## TG 18:1_18:2_22:3

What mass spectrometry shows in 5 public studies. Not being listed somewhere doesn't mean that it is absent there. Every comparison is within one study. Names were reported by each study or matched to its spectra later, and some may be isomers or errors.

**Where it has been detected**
bone (Homo sapiens)	1 study
U2OS cells (Homo sapiens)	1 study
blood plasma (Homo sapiens)	1 study
blood plasma (Mus musculus)	1 study
liver (Mus musculus)	1 study

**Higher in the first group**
dimerizer (8 h) vs untreated [human U2OS osteosarcoma cells expressing Dmr-PERK]: 2.2x (n=3)
dimerizer (24 h) vs untreated [human U2OS osteosarcoma cells expressing Dmr-PERK]: 4.4x (n=3)